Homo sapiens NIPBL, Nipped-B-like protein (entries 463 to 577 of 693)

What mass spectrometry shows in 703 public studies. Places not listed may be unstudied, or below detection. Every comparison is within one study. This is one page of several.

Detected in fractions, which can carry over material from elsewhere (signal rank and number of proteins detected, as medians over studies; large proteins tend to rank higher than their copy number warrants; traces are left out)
• HBEC34-KT cells, culture medium: #1200 of 5000 (1 study)
• BLaER1 cells, chromatin: #1200 of 4800 (1 study)
• K562 cells, NP-40-soluble fraction: #1300 of 5400 (1 study)
• glioblastoma cells, mitochondria-associated membranes: #1700 of 7500 (1 study)
• naive pluripotent stem cells, chromatin: #1600 of 5600 (1 study)

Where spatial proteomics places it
• nucleus: NCI-H1568 cells, NCI-H1975 cells, NCI-H2009 cells, liver, HEK293 cells, SGBS adipocytes, SGBS preadipocytes, iNeurons
• nucleus, including speckles: HCC827 cells, MCF7 cells, NCI-H322 cells, U251 cells

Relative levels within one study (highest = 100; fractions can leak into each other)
• HCC70 cells 100, HCC1187 cells 78, MCF7 cells 76, HCC1937 cells 74, down to HCC1569 cells 42
• Kupffer cells 100, liver sinusoidal endothelial cells 29, hepatocytes 15, hepatic stellate cells 11
• embryoid bodies 100, induced pluripotent stem cells 84, foreskin fibroblasts 57
• OCI-AML3 cells 100, PLB-985 cells 66, PL-21 cells 65, NB4 cells 64, down to U-937 cells 29
• induced pluripotent stem cells 100, iPSC-derived endothelial cells 16, HUVEC 13
• NCI-H1975 cells 100, LPS141 cells 97, A431 cells 84, K562 cells 76, down to SK-MEL-2 cells 34
• HPAC cells 100, Panc 10.05 cells 74, PANC-1 cells 70, AsPC-1 cells 64, down to SW1990 cells 13
• fractions of neural stem cells: nucleus 100, whole 13, cytosol 8
• fractions of HEK293T cells: whole 100, microsomes 89, SEC61b-positive ER membrane vesicles 57
• fractions of aorta: anion exchange late peak 100, whole extract 35, heparin cation exchange peak 28

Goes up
• doxycycline-induced EWSR1-FLI1 knockdown vs untreated [human A673 Ewing sarcoma cells with doxycycline-inducible EWSR1-FLI1 shRNA]: 1.7× (n=3)
• CSC-enriched spheroids in serum-free 3D culture vs adherent parental cells in serum-containing medium [human HCT116 colorectal cancer cells]: 3.9× (n=3)
• heat shock vs control [crude chromatin fraction of human HEK293 cells]: 1.6× (n=3)
• cPDS vs untreated [human HEK293T cells]: 1.6× (n=5)
• miR-34a vs negative control siRNA [human HEK293T cells]: 1.3× (n=5)
• HCMV infection (72 h) vs mock, in ZAP knockout cells [human HFF-1 foreskin fibroblasts]: quantified only in KO HCMV 72h (n=4)
• iPSC 201B7 vs parental dermal fibroblasts [human induced pluripotent stem cells 201B7 vs human dermal fibroblasts HDF1388 in culture]: 3.4× (n=3)
• day 3 of neuronal differentiation vs undifferentiated iPSCs [human KOLF2.1J iPSCs differentiated into neurons in culture]: 1.7× (n=5)
• day 7 of neuronal differentiation vs undifferentiated iPSCs [human KOLF2.1J iPSCs differentiated into neurons in culture]: 1.6× (n=5)
• day 5 vs day 0 of doxycycline-induced NGN3 differentiation [human NGN3-inducible iPSC-derived neurons (NGN3m line) differentiated in culture]: 2.2× (n=3)
• day 5 vs day 3 of doxycycline-induced NGN3 differentiation [human NGN3-inducible iPSC-derived neurons (NGN3m line) differentiated in culture]: 1.5× (n=3)
• day 7 of differentiation vs day 0 iPSCs [human Ff-I01 iPSCs differentiated into hepatocyte-like cells in 2D culture]: 1.7× (n=3)
• day 9 of differentiation vs day 0 iPSCs [human Ff-I01 iPSCs differentiated into hepatocyte-like cells in 2D culture]: 1.8× (n=3)
• day 11 of differentiation vs day 0 iPSCs [human Ff-I01 iPSCs differentiated into hepatocyte-like cells in 2D culture]: 1.6× (n=3)
• large cell neuroendocrine carcinoma vs adenocarcinoma [early-stage non-small cell lung cancer tumours]: 1.6× (n=10)
• signet ring carcinoma cells vs non-cancerous epithelial cells [laser-microdissected cells from formalin-fixed prostate tissue of a patient with signet ring cell carcinoma]: 1.8× (n=3)
• retinoic acid in 10% FBS for 6 days vs undifferentiated [human SH-SY5Y neuroblastoma cells]: 1.7× (n=3)
• retinoic acid then retinoic acid plus TPA in 10% FBS for 6 days vs undifferentiated [human SH-SY5Y neuroblastoma cells]: 1.6× (n=3)
• retinoic acid in 3% FBS for 6 days vs undifferentiated [human SH-SY5Y neuroblastoma cells]: 1.8× (n=3)
• FB23-2 (8 µM, 24 h) vs DMSO [patient-derived SU-DIPGXIII diffuse midline glioma cells]: 1.7× (n=3)
• oxaliplatin vs untreated, both with scramble siRNA [human SW620 colorectal cancer cells]: 7.3× (n=3)
• SW620 vs SW480 cells [human SW620 colorectal adenocarcinoma cells vs human SW480 colorectal adenocarcinoma cells]: 1.5× (n=3)
• Pladienolide B (1.5 nM, 48 h) vs untreated [human SW620 colorectal adenocarcinoma cells]: 1.3× (n=3)

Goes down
• PeS-9 (4 µM, 48 h) vs DMSO vehicle [human 22Rv1 prostate cancer cells]: 2.1× (n=3)
• 22Rv1 prostate cancer cells vs benign RWPE-1 cells, both in MEM [human 22Rv1 prostate cancer cells vs human RWPE-1 benign prostate epithelial cells]: 1.7× (n=3)
• CR-1-31-B (10 nM, 36 h) vs DMSO [human A375 melanoma cells]: 1.8× (n=4)
• CR-1-31-B (10 nM, 36 h) vs DMSO [BRAF-inhibitor-resistant human A375R melanoma cells selected with PLX4032]: 1.9× (n=4)
• SARS-CoV-2 infection (24 h) vs mock [human A549-ACE2 cells]: 2.8× (n=4)
• EBV infection (4 days) vs uninfected [primary B cells isolated from human peripheral blood and cultured]: 1.5× (n=3)
• EBV infection (7 days) vs uninfected [primary B cells isolated from human peripheral blood and cultured]: 1.5× (n=3)
• EBV infection (14 days) vs uninfected [primary B cells isolated from human peripheral blood and cultured]: 1.6× (n=3)
• EBV infection (28 days) vs uninfected [primary B cells isolated from human peripheral blood and cultured]: 1.5× (n=3)
• day 70 vs day 0 of differentiation [human cerebral organoids derived from stem cells]: 1.4× (n=4)
• day 120 vs day 0 of differentiation [human cerebral organoids derived from stem cells]: 1.4× (n=4)
• cortical organoids (IDMA medium) vs undifferentiated iPSCs [10-week cortical organoids differentiated from human induced pluripotent stem cells vs human induced pluripotent stem cells (UCLiOO017-A-1 line)]: 3.6× (n=3)
• cortical organoids (BrainPhys medium) vs undifferentiated iPSCs [10-week cortical organoids differentiated from human induced pluripotent stem cells vs human induced pluripotent stem cells (UCLiOO017-A-1 line)]: 10× (n=3)
• rosiglitazone vs solvent control [adipocytes differentiated in culture from stromal vascular fraction cells of human subcutaneous adipose tissue]: 2.7× (n=7)
• menadione vs untreated [human DU145 prostate cancer cells]: 1.8× (n=4)
• Zika virus infection vs mock, in empty-vector control cells [human Huh7.5 hepatoma cells transduced with lentivirus]: 2.1× (n=4)
• dengue virus 2 infection vs mock, in empty-vector control cells [human Huh7.5 hepatoma cells transduced with lentivirus]: 1.9× (n=5)
• Inflachromene (5 days) vs untreated [proliferative early-passage human IMR90 lung fibroblasts]: 2.1× (n=3)
• induced hepatocytes vs iPSCs, both control [induced hepatocytes differentiated from human iPSCs in culture vs human induced pluripotent stem cells]: 1.5× (n=5)
• day 1 vs day 0 of neuronal differentiation [H9 human embryonic stem cells differentiating into induced neurons by NGN2 induction]: 1.3× (n=2)
• day 2 vs day 0 of neuronal differentiation [H9 human embryonic stem cells differentiating into induced neurons by NGN2 induction]: 1.6× (n=2)
• day 8 vs day 0 of neuronal differentiation [H9 human embryonic stem cells differentiating into induced neurons by NGN2 induction]: 1.6× (n=2)
• day 10 vs day 0 of neuronal differentiation [H9 human embryonic stem cells differentiating into induced neurons by NGN2 induction]: 1.5× (n=2)
• day 12 vs day 0 of neuronal differentiation [H9 human embryonic stem cells differentiating into induced neurons by NGN2 induction]: 1.4× (n=2)
• day 60 vs day 5 of maturation, wild type [human iPSC-derived cardiomyocytes]: 6.3× (n=3)
• iPSC-derived endothelial cells (day 21) vs undifferentiated iPSCs [human iPSC-derived endothelial cells vs human induced pluripotent stem cells]: 5.9× (n=3)
• day 14 of neuronal differentiation vs undifferentiated iPSCs [human KOLF2.1J iPSCs differentiated into neurons in culture]: 1.8× (n=5)
• day 21 of neuronal differentiation vs undifferentiated iPSCs [human KOLF2.1J iPSCs differentiated into neurons in culture]: 1.9× (n=5)
• day 28 of neuronal differentiation vs undifferentiated iPSCs [human KOLF2.1J iPSCs differentiated into neurons in culture]: 2.7× (n=5)
• day 21 of differentiation vs day 0 iPSCs [human Ff-I01 iPSCs differentiated into hepatocyte-like cells in 2D culture]: 1.6× (n=3)
• heat shock (0 h recovery) vs mock shock [NP-40-soluble proteins of human K562 cells]: 1.9× (n=3)
• heat shock (1 h recovery) vs mock shock [NP-40-soluble proteins of human K562 cells]: 1.6× (n=3)
• heat shock (2 h recovery) vs mock shock [NP-40-soluble proteins of human K562 cells]: 1.6× (n=3)
• heat shock (3 h recovery) vs mock shock [NP-40-soluble proteins of human K562 cells]: 1.7× (n=3)
• hepatocellular carcinoma tumor vs adjacent non-tumor tissue [liver tissue from patients with hepatocellular carcinoma]: 2.4× (n=124)
• LNCaP prostate cancer cells vs benign RWPE-1 cells, both in MEM [human LNCaP prostate cancer cells vs human RWPE-1 benign prostate epithelial cells]: 2.2× (n=3)
• M1 macrophages vs monocytes [monocyte-derived myeloid cells from healthy human blood donors vs monocytes from healthy human blood donors]: 3.4× (n=3)
• M2 macrophages vs monocytes [monocyte-derived myeloid cells from healthy human blood donors vs monocytes from healthy human blood donors]: 2.5× (n=3)
• palbociclib (7 days) vs DMSO, in serum-containing medium [human MDA-MB-231 breast cancer cells]: 1.7× (n=2)
• palbociclib (7 days) vs DMSO, serum-free medium for the last 24 h [human MDA-MB-231 breast cancer cells]: 1.8× (n=3)
• actinomycin D (18 h) vs untreated [human MDA-MB-231 breast cancer cells]: 1.5× (n=5)
• PC3 prostate cancer cells vs benign RWPE-1 cells, both in MEM [human PC3 prostate cancer cells vs human RWPE-1 benign prostate epithelial cells]: 1.6× (n=3)
• retinoic acid (7 days) vs vehicle [human SH-SY5Y neuroblastoma cells]: 2× (n=3)
• differentiation for 10 days vs undifferentiated, wild type [human SH-SY5Y neuroblastoma cells]: 1.6× (n=3)
• 7 days after wounding vs 1 day after wounding [full-thickness skin biopsies from leg wounds of healthy older adults]: 1.4× (n=14)

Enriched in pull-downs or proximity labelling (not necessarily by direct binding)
• N-terminal miniTurbo-SOX10 pull-down vs NLS-miniTurbo control [streptavidin pull-downs of biotinylated proteins from human A375 melanoma cells expressing miniTurbo-tagged SOX10 vs streptavidin pull-downs of biotinylated proteins from human A375 melanoma cells expressing nuclear-localized miniTurbo]: quantified only in mT-SOX10 (n=3)
• BRD9-TurboID vs mCherry-TurboID control [streptavidin pull-downs of biotinylated proteins from human A549 cells expressing BRD9-TurboID vs streptavidin pull-downs of biotinylated proteins from human A549 cells expressing mCherry-TurboID]: 11× (n=3)
• 45S rRNA FISH+ labeling vs control [streptavidin pull-downs of biotinylated proteins from fixed human cultured cells]: quantified only in 45S rRNA FISH+ (n=3)
• XIST RNA FISH+ labeling vs control [streptavidin pull-downs of biotinylated proteins from fixed human cultured cells]: 2.1× (n=3)
• BirA*-GR pull-down vs BirA* alone, both with dexamethasone [BioID streptavidin pull-downs of BirA*-GR from human Flp-In T-REx 293 cells vs streptavidin pull-downs of BirA* control from human Flp-In T-REx 293 cells]: 15× (n=2)
• BirA-ADAR1 p110 EAA mutant vs BirA-GFP, both poly(I:C) treated [BioID proximity-labeling pull-downs from human Flp-In T-REx 293 cells]: quantified only in p110 EAA poly(I:C) (n=3)
• EHMT2-BirA*Flag pull-down vs BirA*Flag alone [streptavidin pull-downs from human HEK293 cells]: 4.8× (n=3)
• eGFP-FAN1 pull-down vs parental cells without GFP-FAN1 [GFP-Trap pull-downs from nuclear-enriched extracts of human HEK293 Flp-In T-REx cells]: 3.7× (n=4)
• organic solvent extraction of cross-linked nucleic acid-protein complexes vs total cell lysate [human 293T cells]: 5.1× (n=3)
• ZBTB11-GFP pull-down vs GFP alone [anti-GFP chromatin pull-downs from human HEK293T cells with doxycycline-induced GFP-tagged protein]: quantified only in ZBTB11-GFP (n=2)
• TurboID-FOXD1 pull-down vs TurboID alone [streptavidin pull-downs from human 293T cells expressing TurboID]: 4.3× (n=3)
• TurboID-FOXI1 pull-down vs TurboID alone [streptavidin pull-downs from human 293T cells expressing TurboID]: 8.2× (n=3)
• TRMT112-BirA* pull-down vs eGFP-BirA* [BioID streptavidin pull-downs from human HEK293T cells]: 6.4× (n=5)
• MAFG miniTurbo pull-down (DMSO) vs NLS-miniTurbo control [streptavidin pull-downs of biotinylated proteins from human HEK293T cells expressing miniTurbo fusions]: 14× (n=2)
• ZNF746 miniTurbo pull-down (DMSO) vs NLS-miniTurbo control [streptavidin pull-downs of biotinylated proteins from human HEK293T cells expressing miniTurbo fusions]: 6.5× (n=3)
• EV RNA-tagged pull-down vs control, 3 h co-incubation [RNA-binding protein pull-downs from human Jurkat T cells co-incubated with EVs from RBE cells]: 5.7× (n=3)
• MYB ChIP vs IgG ChIP, both DMSO-treated [ChIP pull-downs of crosslinked chromatin from human Jurkat cells]: 4.6× (n=4)
• MYB ChIP vs IgG ChIP, both dTAG-treated [ChIP pull-downs of crosslinked chromatin from human Jurkat cells]: 3.6× (n=4)
• FOXA1-BioID vs GFP-BioID [streptavidin pull-downs of BioID fusions from human LNCaP cells]: 3.3× (n=3)
• H3K9me3-targeted ProtA-Turbo vs IgG-targeted control [streptavidin pull-downs after antibody-targeted ProtA-Turbo biotinylation in human MCF7 cells]: 30× (n=3)
• IRF9-TurboID vs TurboID-GFP, both with IFN-α2 for 20 min [streptavidin pull-downs of biotinylated proteins from human MRC-5/hTERT lung fibroblasts expressing TurboID fusions]: 56× (n=3)
• IRF9-TurboID vs TurboID-GFP, both with IFN-α2 for 120 min [streptavidin pull-downs of biotinylated proteins from human MRC-5/hTERT lung fibroblasts expressing TurboID fusions]: 11× (n=3)
• C/EBPα p42-BirA vs BirA alone [neutravidin pull-downs of biotinylated proteins from human NB4 cells expressing BirA ligase]: 5.7× (n=8)
• C/EBPα p30-BirA vs BirA alone [neutravidin pull-downs of biotinylated proteins from human NB4 cells expressing BirA ligase]: 4.3× (n=4)
• EZH2 ProtA-TurboID vs IgG control, after DMSO [human NCI-H69 small cell lung cancer cells]: 2.6× (n=3)
• UVC-irradiated EdU-labelled vs non-irradiated EdU-labelled [anti-EdU/streptavidin pull-downs of repaired chromatin from hTert-immortalised human skin fibroblasts]: 5.9× (n=3)
• UVC-irradiated EdU-labelled vs UVC-irradiated unlabelled [anti-EdU/streptavidin pull-downs of repaired chromatin from hTert-immortalised human skin fibroblasts]: 9× (n=3)
• TurboID-TAp53β pull-down vs TurboID alone [streptavidin pull-downs from human U2OS Flp-In T-REx cells expressing TurboID fusions, induced with tetracycline for 24 h]: 3.5× (n=3)
• TurboID-TAp53γ pull-down vs TurboID alone [streptavidin pull-downs from human U2OS Flp-In T-REx cells expressing TurboID fusions, induced with tetracycline for 24 h]: 2× (n=3)
• TurboID-Δ133p53α pull-down vs TurboID alone [streptavidin pull-downs from human U2OS Flp-In T-REx cells expressing TurboID fusions, induced with tetracycline for 24 h]: 2.6× (n=3)